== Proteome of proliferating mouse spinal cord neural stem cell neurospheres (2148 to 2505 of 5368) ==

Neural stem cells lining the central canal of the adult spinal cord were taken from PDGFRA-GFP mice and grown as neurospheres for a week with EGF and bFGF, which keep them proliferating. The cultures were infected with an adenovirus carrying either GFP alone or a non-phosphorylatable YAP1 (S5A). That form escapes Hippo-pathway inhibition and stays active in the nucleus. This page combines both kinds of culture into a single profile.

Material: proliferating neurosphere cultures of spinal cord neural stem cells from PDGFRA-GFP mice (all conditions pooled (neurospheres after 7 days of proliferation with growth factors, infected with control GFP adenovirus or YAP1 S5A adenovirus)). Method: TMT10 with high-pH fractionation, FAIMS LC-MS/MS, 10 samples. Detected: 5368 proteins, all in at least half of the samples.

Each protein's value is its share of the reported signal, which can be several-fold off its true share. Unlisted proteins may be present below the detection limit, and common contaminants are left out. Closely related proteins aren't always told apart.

Dars2: 97 ppm; Dennd4c: 97 ppm; Ubr1: 97 ppm; Plcg1: 97 ppm; Aldh1a1: 97 ppm; Dcaf7: 96 ppm; Usp15: 96 ppm; Wdhd1: 96 ppm; Cd2ap: 96 ppm; Commd3: 96 ppm; Kat7: 96 ppm; Pawr: 96 ppm; Cpox: 96 ppm; Ndufb9: 96 ppm; Rbm8a: 95 ppm; Eif4e2: 95 ppm; Csrp1: 95 ppm; Uncharacterized protein FLJ45252 homolog (Q6PIU9): 95 ppm.
Exoc4: 95 ppm; Itsn1: 95 ppm; Fkbp15: 95 ppm; Dnajb12: 94 ppm; Med15: 94 ppm; Hnrnph3: 94 ppm; Dynll1: 94 ppm; Ctif: 94 ppm; Phf5a: 94 ppm; Sos1: 94 ppm; Nt5c2: 94 ppm; Cstf1: 94 ppm; Abi1: 94 ppm; Ndufs8: 94 ppm; Cebpz: 94 ppm; Mrps31: 94 ppm; Wiz: 94 ppm; Stam: 94 ppm.
Hirip3: 94 ppm; Phka1: 94 ppm; Macroh2a2: 93 ppm; Sh3glb2: 93 ppm; Cnot3: 93 ppm; Rae1: 93 ppm; Ndc1: 93 ppm; Ppme1: 93 ppm; Cdc123: 93 ppm; Alg2: 93 ppm; Fech: 92 ppm; Srrm1: 92 ppm; Rab3b: 92 ppm; Luzp1: 92 ppm; Mms19: 92 ppm; Pdk3: 92 ppm; Pde12: 92 ppm; Cul4a: 92 ppm.
Uqcrh: 92 ppm; Emc8: 92 ppm; Hmox2: 92 ppm; Slc38a1: 92 ppm; Fau: 92 ppm; Klhdc4: 92 ppm; Gtf2e2: 92 ppm; Pank3: 91 ppm; Cnpy2: 91 ppm; Ddx27: 91 ppm; Crat: 91 ppm; Epha2: 91 ppm; Wdr75: 91 ppm; Anapc7: 91 ppm; Rab5b: 91 ppm; Txn2: 91 ppm; Nisch: 91 ppm; Snrpc: 91 ppm.
Eloa: 91 ppm; Cryz: 91 ppm; Safb2: 91 ppm; Znf22: 90 ppm; Snrpa1: 90 ppm; Coq9: 90 ppm; Map7d1: 90 ppm; Lxn: 90 ppm; Nap1l5: 90 ppm; Ncoa5: 90 ppm; Fam120c: 90 ppm; Ncam2: 90 ppm; Mtr: 90 ppm; Rexo4: 90 ppm; Arih1: 90 ppm; Ccdc124: 90 ppm; Ttc3: 90 ppm; Gk: 90 ppm.
Pdxk: 90 ppm; Fkbp1a: 90 ppm; Asap2: 89 ppm; Gstm7: 89 ppm; Snx12: 89 ppm; H2bc18: 89 ppm; Dab2: 89 ppm; Acot7: 89 ppm; Kifbp: 89 ppm; Sec11c: 89 ppm; Dbr1: 89 ppm; Mff: 89 ppm; Ubfd1: 89 ppm; Snx18: 89 ppm; Skic2: 89 ppm; Zmym4: 88 ppm; Ptgr3: 88 ppm; Pes1: 88 ppm.
Zc3h4: 88 ppm; Ca2: 88 ppm; Aip: 88 ppm; Pitpna: 88 ppm; Stat1: 88 ppm; Ppfibp1: 88 ppm; Dlg1: 88 ppm; Akt2: 88 ppm; Arpp19: 88 ppm; Ctcf: 88 ppm; Gnl2: 88 ppm; Prkacb: 88 ppm; Necap1: 88 ppm; Wdr82: 87 ppm; Ddx51: 87 ppm; Arl4c: 87 ppm; Zfp947: 87 ppm; Gpatch8: 87 ppm.
Tomm34: 87 ppm; Scyl2: 87 ppm; Itfg1: 87 ppm; Mrpl57: 87 ppm; Irf3: 87 ppm; Med23: 87 ppm; Arl6: 87 ppm; Sfr1: 87 ppm; Slc25a1: 87 ppm; Prc1: 87 ppm; Mix23: 87 ppm; Mrps17: 87 ppm; Bcl9l: 87 ppm; Impdh1: 87 ppm; Gnl1: 86 ppm; Sec62: 86 ppm; Mri1: 86 ppm; Hmga1: 86 ppm.
Ssbp1: 86 ppm; Cpne1: 86 ppm; Sqstm1: 86 ppm; Ahctf1: 86 ppm; Rexo2: 86 ppm; Bptf: 86 ppm; Racgap1: 86 ppm; Cryab: 86 ppm; Bphl: 86 ppm; Fnbp1: 86 ppm; Prmt3: 86 ppm; Afg2a: 86 ppm; Slc12a2: 86 ppm; Hist2h2aa1/H2ac20: 86 ppm; Akap10: 86 ppm; Eed: 86 ppm; Znf281: 86 ppm; Carhsp1: 85 ppm.
Atp5f1e: 85 ppm; Cobll1: 85 ppm; Kif5a: 85 ppm; Dtd2: 85 ppm; Vps13a: 85 ppm; Tex10: 85 ppm; Pcdhgc3: 85 ppm; Mbnl2: 85 ppm; Hpf1: 85 ppm; Trappc8: 85 ppm; Thoc3: 85 ppm; Tsr1: 85 ppm; Tuba1b: 85 ppm; Srpk1: 84 ppm; Hdgfl3: 84 ppm; Ctsa: 84 ppm; Flot2: 84 ppm; Acsl4: 84 ppm.
Erbin: 84 ppm; Mtmr10: 84 ppm; Rrp1b: 84 ppm; Dpm1: 84 ppm; Colgalt1: 84 ppm; Rmdn3: 84 ppm; Fmnl2: 84 ppm; Synj1: 84 ppm; Syap1: 84 ppm; Mob4: 84 ppm; Irf2bpl: 84 ppm; Mia2: 84 ppm; Ndufb11: 84 ppm; Hsd17b8: 84 ppm; Aprt: 84 ppm; Sra1: 84 ppm; Vps26a: 84 ppm; Nudt9: 84 ppm.
Psme4: 84 ppm; Cspg4: 84 ppm; Gdpd1: 84 ppm; Parn: 84 ppm; Sccpdh: 84 ppm; Tfip11: 84 ppm; Brd4: 84 ppm; Comt: 84 ppm; Hmgn3: 84 ppm; Pcyox1: 83 ppm; Cpsf7: 83 ppm; Mrps16: 83 ppm; Myo1e: 83 ppm; Cast: 83 ppm; Tmed4: 83 ppm; Ilvbl: 83 ppm; Map4k5: 83 ppm; Vps35l: 83 ppm.
Cit: 83 ppm; Bckdha: 83 ppm; Dlgap4: 83 ppm; Trappc6b: 83 ppm; Kyat3: 83 ppm; Tagln: 83 ppm; Vps33b: 83 ppm; Arhgap35: 83 ppm; RO60: 83 ppm; Exoc7: 83 ppm; Ppig: 83 ppm; Rufy2: 83 ppm; Tmem11: 83 ppm; Clpb: 83 ppm; Bccip: 82 ppm; Hspa13: 82 ppm; Cog7: 82 ppm; Smyd5: 82 ppm.
Adrm1: 82 ppm; Chmp5: 82 ppm; Emc10: 82 ppm; Rif1: 82 ppm; Ralb: 82 ppm; Abhd11: 82 ppm; Rnps1: 82 ppm; Eif4enif1: 82 ppm; Rrp1: 82 ppm; Xrcc1: 82 ppm; Pold2: 81 ppm; Mfap1b/Mfap1a: 81 ppm; Pals1: 81 ppm; Col11a1: 81 ppm; Ccnb1: 81 ppm; Mrps15: 81 ppm; Snap23: 81 ppm; Acss2: 81 ppm.
Fam76a: 81 ppm; Pgghg: 81 ppm; Tdp1: 81 ppm; Zng1: 81 ppm; Vamp7: 81 ppm; Ttn: 81 ppm; Aatf: 81 ppm; Armc10: 81 ppm; Sh3bgrl3: 81 ppm; Fyn: 81 ppm; Slc16a1: 81 ppm; Trps1: 80 ppm; Micos13: 80 ppm; Akap1: 80 ppm; Snx4: 80 ppm; Dnajc11: 80 ppm; Dpysl5: 80 ppm; Arl6ip1: 80 ppm.
Prim1: 80 ppm; Commd8: 80 ppm; Cdk12: 80 ppm; Amph: 80 ppm; Osbpl8: 80 ppm; Sec24b: 80 ppm; Rock1: 80 ppm; Man2a1: 80 ppm; Mapre2: 80 ppm; Pigk: 79 ppm; Ift140: 79 ppm; Appl2: 79 ppm; Rps6ka5: 79 ppm; Nop14: 79 ppm; Rps29: 79 ppm; Tmx4: 79 ppm; Mrpl13: 79 ppm; Nutf2: 79 ppm.
Gpc1: 79 ppm; Prkag1: 79 ppm; Wdr18: 79 ppm; Cdk5: 79 ppm; Erc1: 79 ppm; Nt5c: 79 ppm; Xpo4: 79 ppm; Clcc1: 79 ppm; Nrbp1: 79 ppm; Med17: 79 ppm; Tut7: 79 ppm; Arfgef1: 79 ppm; Polr1a: 79 ppm; Pelo: 78 ppm; Ube4a: 78 ppm; Pgpep1: 78 ppm; Prim2: 78 ppm; Lpcat3: 78 ppm.
Septin6: 78 ppm; Mcu: 78 ppm; Cnpy4: 78 ppm; Ehmt1: 78 ppm; Rbfox2/Rbfox3/Rbfox1: 78 ppm; Csnk1d: 78 ppm; Htra2: 78 ppm; Bola2: 78 ppm; Spc25: 78 ppm; Cyria: 78 ppm; Actr10: 78 ppm; Kifc1: 77 ppm; Mmut: 77 ppm; Enoph1: 77 ppm; Rbm6: 77 ppm; Anapc2: 77 ppm; Hsd17b7: 77 ppm; Herc4: 77 ppm.
Smc5: 77 ppm; Exosc9: 77 ppm; Mrpl46: 77 ppm; Banf1: 77 ppm; Vipas39: 77 ppm; Irf2bp1: 77 ppm; Cdc27: 77 ppm; Gys1: 77 ppm; Ciao1: 76 ppm; Ubxn6: 76 ppm; Hmgcr: 76 ppm; Mrpl32: 76 ppm; Slc7a5: 76 ppm; Thumpd3: 76 ppm; Mrpl1: 76 ppm; Plcb4: 76 ppm; Mrps35: 76 ppm; Smap: 76 ppm.
Clns1a: 76 ppm; Bud31: 76 ppm; Noc3l: 76 ppm; Hdac3: 76 ppm; Wdr46: 76 ppm; Mccc1: 75 ppm; Git2: 75 ppm; Znf207: 75 ppm; Map6: 75 ppm; Man2c1: 75 ppm; Dag1: 75 ppm; Bola1: 75 ppm; Exosc5: 75 ppm; Trrap: 75 ppm; Pxn: 75 ppm; Chmp2a: 75 ppm.